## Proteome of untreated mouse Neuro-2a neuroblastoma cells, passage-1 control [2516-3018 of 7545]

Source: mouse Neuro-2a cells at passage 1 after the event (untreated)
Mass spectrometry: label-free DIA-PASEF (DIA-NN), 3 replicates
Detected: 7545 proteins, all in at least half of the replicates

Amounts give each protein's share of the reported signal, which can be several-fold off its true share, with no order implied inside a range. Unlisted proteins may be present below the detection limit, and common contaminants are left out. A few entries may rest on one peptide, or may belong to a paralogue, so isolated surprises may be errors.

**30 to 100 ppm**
Aars2 [Q14CH7]
Abcb7 [Q61102]
Abcd3 [P55096]
Abhd11 [Q8K4F5]
Abhd6 [Q8R2Y0]
Acaa1a/Acaa1b [Q921H8]
Acaca [Q5SWU9]
Actr10 [Q9QZB7]
Add3 [Q9QYB5]
Afg1l [Q3V384]
Ago1/Ago2/Ago3 [Q8CJG1]
Agpat1 [O35083]
Agpat3 [Q9D517]
Aifm2 [Q8BUE4]
Aip [O08915]
Ak6 [Q8VCP8]
Aldh3a2 [P47740]
Aldh3b2/Aldh3b3/Aldh3b1 [E9Q3E1]
Aldh4a1 [Q8CHT0]
Aldh5a1 [Q8BWF0]
Alg2 [Q9DBE8]
Alg8 [Q6P8H8]
Amfr [Q9R049]
Ampd2 [Q9DBT5]
Ano10 [Q8BH79]
Ap3s2 [Q8BSZ2]
Aqr [Q8CFQ3]
Arf6 [P62331]
Arfgap1 [Q9EPJ9]
Arfip1 [G5E8V9]
Arhgap1 [Q5FWK3]
Arid4b [A2CG63]
Arl8a [Q8VEH3]
Armc1 [Q9D7A8]
Arpc5l [Q9D898]
Arpp19 [P56212]
As3mt [Q91WU5]
Atl1 [Q8BH66]
Atp6ap1 [Q9R1Q9]
Atpsckmt [Q9D1Z3]
Atrx [Q61687]
B4galt1 [P15535]
Bax [Q07813]
Bcat2 [O35855]
Bcl7c [O08664]
Bin1 [O08539]
Bmp2k [Q91Z96]
Bola3 [Q8CEI1]
Bpnt2 [Q80V26]
Brd1 [G5E8P1]
Brd7 [O88665]
Brix1 [Q9DCA5]
Brox [Q8K2Q7]
C030006K11Rik [Q8VE95]
Camlg [P49070]
Cant1 [Q8VCF1]
Cap2/Cap1 [Q9CYT6]
Capn2 [O08529]
Cbx8 [Q9QXV1]
Ccdc137 [Q8R0K4]
Cdca8 [Q8BHX3]
Cdkn1b [P46414]
Cdr2l [A2A6T1]
Celf6 [Q7TN33]
Cenpc [P49452]
Cetn3 [O35648]
Chaf1a [Q9QWF0]
Chaf1b [Q9D0N7]
Chga [P26339]
Chmp1a [Q921W0]
Chmp1b2/Chmp1b1 [Q9CQD4]
Chmp2a [Q9DB34]
Chrac1 [Q9JKP8]
Cks2 [P56390]
Clcc1 [Q99LI2]
Clcn6 [O35454]
Clip2 [Q9Z0H8]
Cmc2 [Q8K199]
Cmss1 [Q9CZT6]
Cnn2 [Q08093]
Cnot10 [Q8BH15]
Cnot3 [Q8K0V4]
Cnrip1 [Q5M8N0]
Coasy [Q9DBL7]
Cobll1 [Q3UMF0]
Coil [Q5SU73]
Commd2 [Q8BXC6]
Copg2 [Q9QXK3]
Cplx1/Cplx2 [P63040]
Cpt1a [P97742]
Crnkl1 [P63154]
Csnk1a1 [Q8BK63]
Csnk1g1/Csnk1g3/Csnk1g2 [Q8BTH8]
Csnk2a2 [O54833]
Csrp2 [P97314]
Cst3 [P21460]
Cstf2t [Q8C7E9]
Ctnnd1 [P30999]
Cul1 [Q9WTX6]
Cul2 [Q9D4H8]
Cul7/Cul9 [Q8VE73]
Cwc22 [Q8C5N3]
Daam1 [Q8BPM0]
Dctn4 [Q8CBY8]
Dctn5 [Q9QZB9]
Dda1 [Q9D9Z5]
Ddi2 [A2ADY9]
Ddx19a [Q61655]
Ddx51 [Q6P9R1]
Def6 [Q8C2K1]
Desi1 [Q9CQT7]
Dgkz [Q80UP3]
Dhcr24 [Q8VCH6]
Dhx29 [Q6PGC1]
Dhx8 [A2A4P0]
Dicer1 [Q8R418]
Dkk3 [Q9QUN9]
Dlg1 [Q811D0]
Dmap1 [Q9JI44]
Dnajc1 [Q61712]
Dnajc16 [Q80TN4]
Dnajc19 [Q9CQV7]
Dpm3 [Q9D1Q4]
Ebf3/Ebf4/Ebf1 [O08791]
Ebpl [Q9D0P0]
Ecpas [Q6PDI5]
Ehhadh [Q9DBM2]
Eif2b3 [B1AUN3]
Emc10 [Q3TAS6]
Emc3 [Q99KI3]
Emg1 [O35130]
Ephx1 [Q9D379]
Epn2 [Q8CHU3]
Ercc3 [P49135]
Ercc6l [Q8BHK9]
Erich1 [E9PY43]
Erlec1 [Q8VEH8]
Esyt2 [Q3TZZ7]
Exoc1 [Q8R3S6]
Exosc1 [Q9DAA6]
Exosc5 [Q9CRA8]
Exosc8 [Q9D753]
Ezh1/Ezh2 [P70351]
Fam114a2 [Q8VE88]
Fam131b [Q3TY60]
Fam169a [Q5XG69]
Fam20b [Q8VCS3]
Fam234b [Q8BYI8]
Fam76a [Q922G2]
Fcho2 [Q3UQN2]
Fem1b [Q9Z2G0]
Fkbp7 [O54998]
Fnbp1l [Q8K012]
Fndc3a [Q8BX90]
Fsaf1 [Q8CIL4]
Fut8 [Q9WTS2]
Gch1 [Q05915]
Gclm [O09172]
Gga1 [Q8R0H9]
Glb1 [P23780]
Glrx5 [Q80Y14]
Gmfb [Q9CQI3]
Gnpda1 [O88958]
Golga4 [Q91VW5]
Gosr2 [O35166]
Gpatch1 [Q9DBM1]
Gpatch4 [Q3TFK5]
Gprin1 [Q3UNH4]
Gps1 [Q99LD4]
Gpt2 [Q8BGT5]
Gramd1b [Q80TI0]
Grcc10 [O35127]
Grpel2 [O88396]
Gtf2b [P62915]
Gusb [P12265]
Hacd3 [Q8K2C9]
Haus3 [Q8QZX2]
Hccs [P53702]
Hck [P08103]
Hells [Q60848]
Herc2 [Q4U2R1]
Hid1 [Q8R1F6]
Hint2 [Q9D0S9]
Hmgcr [Q01237]
Hnrnpa2b1 [A0A0N4SUM2]
Hnrnpul1 [Q8VDM6]
Hook3 [Q8BUK6]
Hsbp1 [Q9CQZ1]
Hsd17b11 [Q9EQ06]
Hsd17b7 [O88736]
Hspa2 [P17156]
Huwe1 [Q7TMY8]
Hypk [Q9CR41]
Iba57 [Q8CAK1]
Ilk [O55222]
Imp3 [Q921Y2]
Incenp [Q9WU62]
Ints12 [Q9D168]
IntS13 [Q8QZV7]
Ints3 [Q7TPD0]
Irf2bp1 [Q8R3Y8]
Isca1 [Q9D924]
Isyna1 [Q9JHU9]
Itga1 [Q3V3R4]
Jam3 [Q9D8B7]
Junb [P09450]
Kat7 [Q5SVQ0]
Kat8 [Q9D1P2]
Kctd5 [Q8VC57]
Kiaa0319l [Q8K135]
Kif20a [P97329]
Kif22 [Q3V300]
Kirrel1 [Q80W68]
Klc1 [Q7TNF4]
Kri1 [F6WIU1]
L2hgdh [Q91YP0]
Lamc1 [F8VQJ3]
Las1l [A2BE28]
Lgmn [O89017]
Lig3 [P97386]
Lmbrd2 [Q8C561]
Lmf1 [Q3U3R4]
Lmtk2 [Q3TYD6]
Lrrc7 [Q80TE7]
Lrrfip2 [Q91WK0]
Ltv1 [Q6NSQ7]
Lypla1 [P97823]
Maff [O54791]
Mageb6b2 [A2AHM1]
Map2k2 [Q63932]
Map6 [Q7TSJ2]
Map7d2 [A2AG50]
Mapre2 [Q8R001]
Mbd3 [Q9Z2D8]
Mccc1 [Q99MR8]
Mcrip1 [Q3UGS4]
Mcu [Q3UMR5]
Mettl9 [Q9EPL4]
Mff [Q6PCP5]
Mfn2 [Q80U63]
Mien1 [Q9CQ86]
Mmaa [Q8C7H1]
Mmtag2 [Q99LX5]
Mob1a/Mob1b [Q921Y0]
Mon2 [Q80TL7]
Morf4l1 [P60762]
Mpp2 [Q9WV34]
Mrpl10 [Q3TBW2]
Mrpl4 [Q9DCU6]
Mrpl43 [Q5RL20]
Mrps14 [Q9CR88]
Mrps17 [Q9CQE3]
Mrps21 [P58059]
Mrps25 [Q9D125]
Mrrf [Q9D6S7]
Mrs2 [Q5NCE8]
Msh2 [P43247]
Mtg1 [Q8R2R6]
Mug1 [P28665]
Myadm [O35682]
Myh14 [Q6URW6]
Myo1b [P46735]
Myo5a [Q99104]
Nagpa [Q8BJ48]
Nampt [Q99KQ4]
Nans [Q99J77]
Napb [P28663]
Naxd [Q9CZ42]
Naxe [Q8K4Z3]
Nbea [Q9EPN1]
Nbr1 [P97432]
Nceh1 [Q8BLF1]
Nckap1 [P28660]
Ndfip1 [Q8R0W6]
Ndufaf1 [Q9CWX2]
Necap1 [Q9CR95]
Nedd4 [P46935]
Nfic [P70255]
Nle1 [Q8VEJ4]
Nol8 [Q3UHX0]
Nploc4 [P60670]
Ntrk3 [Q6VNS1]
Nudcd3 [Q8R1N4]
Nudt16l1 [Q8VHN8]
Nup58 [Q8R332]
Nxf3 [Q4ZGD9]
Orc2 [Q60862]
Orc3 [Q9JK30]
Osbpl9 [A2A8Z1]
Ostc [Q78XF5]
Oxsr1 [Q6P9R2]
P2rx4 [Q9JJX6]
Pafah1b2 [Q61206]
Parp6 [Q6P6P7]
Pcid2 [Q8BFV2]
Pclaf [Q9CQX4]
Pcp4 [P63054]
Pcyox1 [Q9CQF9]
Pcyt1a [P49586]
Pdcl3 [Q8BVF2]
Pdpr [Q7TSQ8]
Pdxp [P60487]
Pea15 [Q62048]
Pef1 [Q8BFY6]
Pet100 [P0DJE0]
Pex11b [Q9Z210]
Pgls [Q9CQ60]
Phc2 [Q9QWH1]
Phf2 [Q9WTU0]
Phf6 [Q9D4J7]
Pigk [Q9CXY9]
Pih1d1 [Q9CQJ2]
Pisd [Q8BSF4]
Pitpna [P53810]
Pitpnb [P53811]
Plaa [P27612]
Plxna1/Plxna2 [P70206]
Pnkd [Q69ZP3]
Pnp [P23492]
Pogz [Q8BZH4]
Polr1b [P70700]
Polr1g [Q76KJ5]
Polr3b [P59470]
Pomgnt2 [Q8BW41]
Ppfia3 [P60469]
Pphln1 [Q8K2H1]
Ppme1 [Q8BVQ5]
Ppp1cb [P62141]
Ppp1r7 [Q3UM45]
Ppp2r5d [Q91V89]
Ppp6c [Q9CQR6]
Prkaa1 [Q5EG47]
Prkag1 [O54950]
Prkrip1 [Q9CWV6]
Psmb8 [P28063]
Psmd5 [Q8BJY1]
Psmd9 [Q9CR00]
Ptges2 [Q8BWM0]
Ptgfrn [Q9WV91]
Ptpn1 [P35821]
Pygm/Pygb [Q9WUB3]
Q91WE4 (UPF0729 protein C18orf32 homolog)
Qki [Q9QYS9]
Qrich1 [Q3UA37]
Qrsl1 [Q9CZN8]
Rab23 [P35288]
Rabgef1 [Q9JM13]
Rabl3 [Q9D4V7]
Rad18 [Q9QXK2]
Rbfox2 [Q8BP71]
Rbm27 [Q5SFM8]
Rbm6 [S4R1W5]
Rbm7 [Q9CQT2]
Rbm8a [Q9CWZ3]
Rbpms [Q9WVB0]
Rcl1 [Q9JJT0]
Relch [Q148V7]
Renbp [P82343]
Reps1 [O54916]
Rexo2 [Q9D8S4]
Rheb [Q921J2]
Rhot1 [Q8BG51]
Rnf40 [Q3U319]
Rnpc3 [Q3UZ01]
Rpl37 [Q9D823]
Rpl7l1 [Q9D8M4]
Rps6ka2 [Q9WUT3]
Rps6ka3 [P18654]
Scaf4 [Q7TSH6]
Scaf8/Scaf4 [Q6DID3]
Scamp2 [Q9ERN0]
Scfd2 [Q8BTY8]
Sdhc [Q9CZB0]
Sdr39u1 [Q5M8N4]
Sec23ip [G3X928]
Sec24d [Q6NXL1]
Sel1l [Q9Z2G6]
Sephs1 [Q8BH69]
Septin10 [Q8C650]
Sfswap [Q3USH5]
Sgpp1 [Q9JI99]
Sh3bgrl [Q9JJU8]
Skp2 [Q9Z0Z3]
Slc12a2 [P55012]
Slc25a25 [A2ASZ8]
Slc25a33 [Q3TZX3]
Slc27a4 [Q91VE0]
Slc33a1 [Q99J27]
Slc35b2 [Q91ZN5]
Slc6a15 [Q8BG16]
Slmap [Q3URD3]
Slu7 [Q8BHJ9]
Sms [P97355]
Sncb [Q91ZZ3]
Snf8 [Q9CZ28]
Sntb2 [Q61235]
Snx27 [Q3UHD6]
Snx5 [Q9D8U8]
Soat1 [Q61263]
Sord [Q64442]
Sp3 [O70494]
Spg7 [Q3ULF4]
Spout1 [Q3UHX9]
Srgap1/Srgap2 [Q91Z69]
Ss18 [Q62280]
Ssna1 [Q9JJ94]
Stam [P70297]
Stam2 [O88811]
Stambp [Q9CQ26]
Stk39 [Q9Z1W9]
Stx2 [Q00262]
Stx4 [P70452]
Stx6 [Q9JKK1]
Sugp2 [Q8CH09]
Surf1 [P09925]
Syap1 [Q9D5V6]
Syn2 [Q64332]
Syt11 [Q9R0N3]
Syt4 [P40749]
Taf9b/Taf9 [Q6NZA9]
Tagln3 [Q9R1Q8]
Tbc1d23 [Q8K0F1]
Tcf20 [Q9EPQ8]
Terf2 [O35144]
Tex10 [Q3URQ0]
Tex30 [Q3TUU5]
Tfe3 [Q64092]
Tfip11 [Q9ERA6]
Tgfbr1 [Q64729]
Them6 [Q80ZW2]
Thoc5 [Q8BKT7]
Thumpd3 [P97770]
Timm21 [Q8CCM6]
Timmdc1 [Q8BUY5]
Tiprl [Q8BH58]
Tle2/Tle3/Tle4/… [Q9WVB2]
Tm7sf3 [Q9CRG1]
Tmcc3 [Q8R310]
Tmem205 [Q91XE8]
Tmem209 [Q8BRG8]
Tmem259 [Q8CIV2]
Tmem87a [Q8BXN9]
Tmem9b [Q9JJR8]
Tmf1 [B9EKI3]
Tnks1bp1 [P58871]
Tnpo2 [Q99LG2]
Tnrc6b [Q8BKI2]
Tollip [Q9QZ06]
Topaz1 [E5FYH1]
Trim33 [Q99PP7]
Trip11 [E9Q512]
Trip12 [G5E870]
Trmt2a [Q8BNV1]
Tro [E9Q886]
Trps1 [Q925H1]
Trpv2 [Q9WTR1]
Tsr1 [Q5SWD9]
Tsr2 [Q8C8T8]
Tub/Tulp1 [P50586]
Uba2 [Q9Z1F9]
Ube2c [Q9D1C1]
Ube2g2 [P60605]
Ube2j1 [Q9JJZ4]
Ube3a [O08759]
Ube4b [Q9ES00]
Ubl7 [Q91W67]
Uck1/Uck2 [P52623]
Ufc1 [Q9CR09]
Ufd1 [P70362]
Uimc1 [Q5U5Q9]
Unc5b [Q8K1S3]
Uqcc1 [Q9CWU6]
Uqcc5 [Q8C1Q6]
Usp10 [P52479]
Usp15 [Q8R5H1]
Usp39 [Q3TIX9]
Utp25 [Q8BTT6]
Utp6 [Q8VCY6]
Vac14 [Q80WQ2]
Vax2 [Q9WTP9]
Vps35l [Q8BWQ6]
Vps36 [Q91XD6]
Vta1 [Q9CR26]
Washc4 [Q3UMB9]
Wdr11 [Q8K1X1]
Wnk3 [Q80XP9]
Xpnpep3 [B7ZMP1]
Xrcc1 [Q60596]
Xrcc5 [P27641]
Ylpm1 [D3YWX2]
Zbtb10 [E9Q8X5]
Zc3h13 [E9Q784]
Zdhhc17 [Q80TN5]
Zdhhc5 [Q8VDZ4]
Zfp292 [Q9Z2U2]
Zfp644 [E9QA22]
Znf280c [Q6P3Y5]
Znf512 [Q69Z99]
Znf622 [Q91VY9]
Zpr1 [Q62384]
Zranb2 [Q9R020]
Zscan21 [Q07231]
Zw10 [O54692]